NLRP3 NACHT, LRR and PYD domains-containing protein 3, Homo sapiens [Q96P20]

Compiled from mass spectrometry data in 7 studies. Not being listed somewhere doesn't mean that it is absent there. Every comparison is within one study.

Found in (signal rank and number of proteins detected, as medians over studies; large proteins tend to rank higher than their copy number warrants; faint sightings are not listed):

THP-1 macrophages | no. 3800 of 7100 (1 study)
THP-1 macrophages (Homo sapiens with Vaccinia virus) | no. 4100 of 7200 (1 study)
OCI-AML2 cells | no. 4100 of 6100 (1 study)

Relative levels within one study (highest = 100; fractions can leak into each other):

SEM cells 100, Kasumi-10 cells 92, COG-LL-319h cells 82, MHH-CALL-3 cells 71, down to BE-13 cells 13

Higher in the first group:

replicative senescence vs proliferative cells — human IMR90 lung fibroblasts — quantified only in Senescent (n=4)
CTCF degradation by IAA (48 h) vs untreated — human SEM B-cell acute lymphoblastic leukemia cells carrying an auxin-inducible degron on CTCF — 1.5x (n=3)

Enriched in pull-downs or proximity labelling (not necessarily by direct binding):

GFP-PRICKLE1 pull-down vs GFP alone — anti-GFP pull-downs from human MDA-MB-231 breast cancer cells stably expressing GFP or GFP-PRICKLE1 — quantified only in GFP-PRICKLE1 (n=2)

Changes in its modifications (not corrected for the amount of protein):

K166 GlyGly(K) remnant of ubiquitin and ISG15 conjugation (Q96P20): ISG15 knockdown vs control — lipid droplets isolated from oleic acid-treated, Mycobacterium tuberculosis-infected human THP-1 macrophages — quantified only in Control (n=3)
K86 GlyGly(K) remnant of ubiquitin and ISG15 conjugation (Q96P20): ISG15 knockdown vs control — lipid droplets isolated from oleic acid-treated, Mycobacterium tuberculosis-infected human THP-1 macrophages — quantified only in Control (n=3)